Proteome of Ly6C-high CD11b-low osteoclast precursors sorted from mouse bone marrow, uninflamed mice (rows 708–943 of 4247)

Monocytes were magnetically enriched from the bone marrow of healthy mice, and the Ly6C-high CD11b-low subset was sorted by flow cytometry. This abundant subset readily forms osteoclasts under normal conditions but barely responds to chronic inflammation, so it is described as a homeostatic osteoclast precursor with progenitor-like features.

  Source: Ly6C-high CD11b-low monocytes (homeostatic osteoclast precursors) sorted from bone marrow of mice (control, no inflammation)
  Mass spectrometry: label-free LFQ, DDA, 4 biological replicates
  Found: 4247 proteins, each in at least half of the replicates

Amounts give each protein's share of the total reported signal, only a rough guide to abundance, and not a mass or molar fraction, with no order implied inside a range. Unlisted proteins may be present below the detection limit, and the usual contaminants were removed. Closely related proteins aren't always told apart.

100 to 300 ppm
Gene,Protein name
Abce1,ATP-binding cassette sub-family E member 1
Acot7,Cytosolic acyl coenzyme A thioester hydrolase
Acot9/Acot10,"Acyl-coenzyme A thioesterase 9, mitochondrial"
Actb,"Actin, cytoplasmic 1"
Actr1a,Alpha-centractin
Adh5,Alcohol dehydrogenase class-3
Adsl,Adenylosuccinate lyase
Aldh16a1,Aldehyde dehydrogenase family 16 member A1
Ap2a2,AP-2 complex subunit alpha-2
Ap2m1,AP-2 complex subunit mu
Aprt,Adenine phosphoribosyltransferase
Arhgap1,Rho GTPase-activating protein 1
Arhgef2,Rho guanine nucleotide exchange factor 2
Arid1a,AT-rich interactive domain-containing protein 1A
Atp2a3,Sarcoplasmic/endoplasmic reticulum calcium ATPase 3
Atp5if1,"ATPase inhibitor, mitochondrial"
Atp5me,"ATP synthase F(0) complex subunit e, mitochondrial"
Atp5mf,"ATP synthase F(0) complex subunit f, mitochondrial"
Atp5mg,"ATP synthase F(0) complex subunit g, mitochondrial"
Atp6v1e1,V-type proton ATPase subunit E 1
Atxn2l,Ataxin-2-like protein
Bclaf1,Bcl-2-associated transcription factor 1
Bub3,Mitotic checkpoint protein BUB3
Calu,Calumenin
Capn2,Calpain-2 catalytic subunit
Cbl,E3 ubiquitin-protein ligase CBL
Cd44,CD44 antigen
Chdh,"Choline dehydrogenase, mitochondrial"
Ckap5,Cytoskeleton-associated protein 5
Clint1,Clathrin interactor 1
Cmtm7,CKLF-like MARVEL transmembrane domain-containing protein 7
Cnn2,Calponin-2
Cox5a,"Cytochrome c oxidase subunit 5A, mitochondrial"
Csde1,Cold shock domain-containing protein E1
Csnk2a1,Casein kinase II subunit alpha
Ctss,Cathepsin S
Dazap1,DAZ-associated protein 1
Dcps,m7GpppX diphosphatase
Ddost,Dolichyl-diphosphooligosaccharide--protein glycosyltransferase 48 kDa subunit
Ddx1,ATP-dependent RNA helicase DDX1
Ddx19a,ATP-dependent RNA helicase DDX19A
Ddx46,Probable ATP-dependent RNA helicase DDX46
Ddx6,Probable ATP-dependent RNA helicase DDX6
Dhrs1,Dehydrogenase/reductase SDR family member 1
Dkc1,H/ACA ribonucleoprotein complex subunit DKC1
Dlat,"Dihydrolipoyllysine-residue acetyltransferase component of pyruvate dehydrogenase complex, mitochondrial"
Dlst,"Dihydrolipoyllysine-residue succinyltransferase component of 2-oxoglutarate dehydrogenase complex, mitochondrial"
Dnaja1,DnaJ homolog subfamily A member 1
Dnajc8,DnaJ homolog subfamily C member 8
Dpp3,Dipeptidyl peptidase 3
Echs1,"Enoyl-CoA hydratase, mitochondrial"
Eef1b,Elongation factor 1-beta
Ehd4,EH domain-containing protein 4
Eif1ax,"Eukaryotic translation initiation factor 1A, X-chromosomal"
Eif2s2,Eukaryotic translation initiation factor 2 subunit 2
Eif3d,Eukaryotic translation initiation factor 3 subunit D
Eif3f,Eukaryotic translation initiation factor 3 subunit F
Eif4g2,Eukaryotic translation initiation factor 4 gamma 2
Eif5,Eukaryotic translation initiation factor 5
Eif6,Eukaryotic translation initiation factor 6
Erh,Enhancer of rudimentary homolog
Erlin1,Erlin-1
Erp44,Endoplasmic reticulum resident protein 44
FAM120A,Constitutive coactivator of PPAR-gamma-like protein 1
Farsa,Phenylalanine--tRNA ligase alpha subunit
Farsb,Phenylalanine--tRNA ligase beta subunit
Fis1,Mitochondrial fission 1 protein
Fkbp5,Peptidyl-prolyl cis-trans isomerase FKBP5
Flii,Protein flightless-1 homolog
Git2,ARF GTPase-activating protein GIT2
Glod4,Glyoxalase domain-containing protein 4
Grk2,Beta-adrenergic receptor kinase 1
Grn,Progranulin
Gsn,Gelsolin
Gvin1,Interferon-induced very large GTPase 1
H2-L,"H-2 class I histocompatibility antigen, L-D alpha chain"
Hdgf,Hepatoma-derived growth factor
Hexa,Beta-hexosaminidase subunit alpha
Hexb,Beta-hexosaminidase subunit beta
Hk1,Hexokinase-1
Hmga1,High mobility group protein HMG-I/HMG-Y
Hsd17b12,Very-long-chain 3-oxoacyl-CoA reductase
Hsph1,Heat shock protein 105 kDa
Huwe1,E3 ubiquitin-protein ligase HUWE1
Ide,Insulin-degrading enzyme
Idh3b,Isocitrate dehydrogenase
Ifitm3,Interferon-induced transmembrane protein 3
Ikbkb,Inhibitor of nuclear factor kappa-B kinase subunit beta
Ilf3,Interleukin enhancer-binding factor 3
Irf2bp2,Interferon regulatory factor 2-binding protein 2
Itgb1,Integrin beta-1
Itgb7,Integrin beta-7
Jpt2,Jupiter microtubule associated homolog 2
Kcnab2,Voltage-gated potassium channel subunit beta-2
Kif5b,Kinesin-1 heavy chain
Kpna2,Importin subunit alpha-1
Lamp1,Lysosome-associated membrane glycoprotein 1
Lamp2,Lysosome-associated membrane glycoprotein 2
Lman2,Vesicular integral-membrane protein VIP36
Lrch4,Leucine-rich repeat and calponin homology domain-containing protein 4
Lyn,Tyrosine-protein kinase Lyn
M6pr,Cation-dependent mannose-6-phosphate receptor
Man2b1,Lysosomal alpha-mannosidase
Manf,Mesencephalic astrocyte-derived neurotrophic factor
Map2k1,Dual specificity mitogen-activated protein kinase kinase 1
Mars1,"Methionine--tRNA ligase, cytoplasmic"
Mbnl1,Muscleblind-like protein 1
Mlec,Malectin
Mob1a/Mob1b,MOB kinase activator 1A
Myo18a,Unconventional myosin-XVIIIa
Naa15,"N-alpha-acetyltransferase 15, NatA auxiliary subunit"
Naca,"Nascent polypeptide-associated complex subunit alpha, muscle-specific form"
Nampt,Nicotinamide phosphoribosyltransferase
Ncf4,Neutrophil cytosol factor 4
Ndufa8,NADH dehydrogenase [ubiquinone] 1 alpha subcomplex subunit 8
Ndufa9,"NADH dehydrogenase [ubiquinone] 1 alpha subcomplex subunit 9, mitochondrial"
Ndufv1,"NADH dehydrogenase [ubiquinone] flavoprotein 1, mitochondrial"
Nfkb1,Nuclear factor NF-kappa-B p105 subunit
Nherf1,Na(+)/H(+) exchange regulatory cofactor NHE-RF1
Npepps,Puromycin-sensitive aminopeptidase
Nsun2,RNA cytosine C(5)-methyltransferase NSUN2
Nup85,Nuclear pore complex protein Nup85
Nup93,Nuclear pore complex protein Nup93
Nup98,Nuclear pore complex protein Nup98-Nup96
Ola1,Obg-like ATPase 1
Oxct1,"Succinyl-CoA:3-ketoacid coenzyme A transferase 1, mitochondrial"
Pafah1b1,Platelet-activating factor acetylhydrolase IB subunit beta
Papss2,Bifunctional 3'-phosphoadenosine 5'-phosphosulfate synthase 2
Pck2,"Phosphoenolpyruvate carboxykinase [GTP], mitochondrial"
Pdcd4,Programmed cell death protein 4
Pds5b,Sister chromatid cohesion protein PDS5 homolog B
Pfkl,"ATP-dependent 6-phosphofructokinase, liver type"
Plrg1,Pleiotropic regulator 1
Pnkp,Bifunctional polynucleotide phosphatase/kinase
Pnn,Pinin
Pold1,DNA polymerase delta catalytic subunit
Polr2a,DNA-directed RNA polymerase II subunit RPB1
Polr2b,DNA-directed RNA polymerase II subunit RPB2
Ppid,Peptidyl-prolyl cis-trans isomerase D
Ppm1g,Protein phosphatase 1G
Ppp2ca,Serine/threonine-protein phosphatase 2A catalytic subunit alpha isoform
Prkcsh,Glucosidase 2 subunit beta
Prmt1,Protein arginine N-methyltransferase 1
Prps2,Ribose-phosphate pyrophosphokinase 2
Prpsap2,Phosphoribosyl pyrophosphate synthase-associated protein 2
Psma5,Proteasome subunit alpha type-5
Psmb10,Proteasome subunit beta type-10
Psmb2,Proteasome subunit beta type-2
Psmb3,Proteasome subunit beta type-3
Psmd12,26S proteasome non-ATPase regulatory subunit 12
Psmd14,26S proteasome non-ATPase regulatory subunit 14
Psmd6,26S proteasome non-ATPase regulatory subunit 6
Psmd7,26S proteasome non-ATPase regulatory subunit 7
Ptgr1,Prostaglandin reductase 1
Ptpa,Serine/threonine-protein phosphatase 2A activator
Qars1,Glutamine--tRNA ligase
Rab11b/Rab11a,Ras-related protein Rab-11B
Rab32,Ras-related protein Rab-32
Rab8a,Ras-related protein Rab-8A
Rad23b,UV excision repair protein RAD23 homolog B
Ranbp3,Ran-binding protein 3
Rasgrp2,RAS guanyl-releasing protein 2
Raver1,Ribonucleoprotein PTB-binding 1
Rbm25,RNA-binding protein 25
Rbm39,RNA-binding protein 39
Rcsd1,CapZ-interacting protein
Reep5,Receptor expression-enhancing protein 5
Rpia,Ribose-5-phosphate isomerase
Rpl36a,Large ribosomal subunit protein eL42
Rpl38,Large ribosomal subunit protein eL38
Rplp2,Large ribosomal subunit protein P2
Rps15,Small ribosomal subunit protein uS19
Rps21,Small ribosomal subunit protein eS21
Rps27l,Small ribosomal subunit protein eS27-like
Rps28,Small ribosomal subunit protein eS28
Rsu1,Ras suppressor protein 1
Sarnp,SAP domain-containing ribonucleoprotein
Scp2,Sterol carrier protein 2
Sec61a1,Protein transport protein Sec61 subunit alpha isoform 1
Serf2,Small EDRK-rich factor 2
Sf3a3,Splicing factor 3A subunit 3
Sh3bgrl,Adapter Sh3bgrl
Smpdl3a,Cyclic GMP-AMP phosphodiesterase SMPDL3A
Snrnp40,U5 small nuclear ribonucleoprotein 40 kDa protein
Snrpa,U1 small nuclear ribonucleoprotein A
Snrpd1,Small nuclear ribonucleoprotein Sm D1
Snu13,NHP2-like protein 1
Snx1,Sorting nexin-1
Snx2,Sorting nexin-2
Snx3,Sorting nexin-3
Snx5,Sorting nexin-5
Spcs2,Signal peptidase complex subunit 2
Spn,Leukosialin
Srm,Spermidine synthase
Srp68,Signal recognition particle subunit SRP68
Srp72,Signal recognition particle subunit SRP72
Srsf2,Serine/arginine-rich splicing factor 2
Srsf5,Serine/arginine-rich splicing factor 5
Stag2,Cohesin subunit SA-2
Stat3,Signal transducer and activator of transcription 3
Stk10,Serine/threonine-protein kinase 10
Stk26,Serine/threonine-protein kinase 26
Stk4,Serine/threonine-protein kinase 4
Strap,Serine-threonine kinase receptor-associated protein
Stxbp2,Syntaxin-binding protein 2
Sumo2,Small ubiquitin-related modifier 2
Supt5h,Transcription elongation factor SPT5
Syk,Tyrosine-protein kinase SYK
Tcea1,Transcription elongation factor A protein 1
Tecr,Very-long-chain enoyl-CoA reductase
Tmed2,Transmembrane emp24 domain-containing protein 2
Tmem43,Transmembrane protein 43
Tmod3,Tropomodulin-3
Tom1,Target of Myb1 membrane trafficking protein
Tomm34,Mitochondrial import receptor subunit TOM34
Tor1aip1,Torsin-1A-interacting protein 1
Tpd52,Tumor protein D52
Tpp2,Tripeptidyl-peptidase 2
Txnl1,Thioredoxin-like protein 1
U2surp,U2 snRNP-associated SURP motif-containing protein
Ubap2l,Ubiquitin-associated protein 2-like
Ube2i,SUMO-conjugating enzyme UBC9
Ube2n,Ubiquitin-conjugating enzyme E2 N
Ubr4,E3 ubiquitin-protein ligase UBR4
Uhrf1,E3 ubiquitin-protein ligase UHRF1
Usp14,Ubiquitin carboxyl-terminal hydrolase 14
Vasp,Vasodilator-stimulated phosphoprotein
Vdac3,Non-selective voltage-gated ion channel VDAC3
Vps35,Vacuolar protein sorting-associated protein 35
Vps52,Vacuolar protein sorting-associated protein 52 homolog
Wdhd1,WD repeat and HMG-box DNA-binding protein 1
Wdr5,WD repeat-containing protein 5
Wipf1,WAS/WASL-interacting protein family member 1
Xrn2,5'-3' exoribonuclease 2
Ywhaq,14-3-3 protein theta
Znf22,Zinc finger protein 22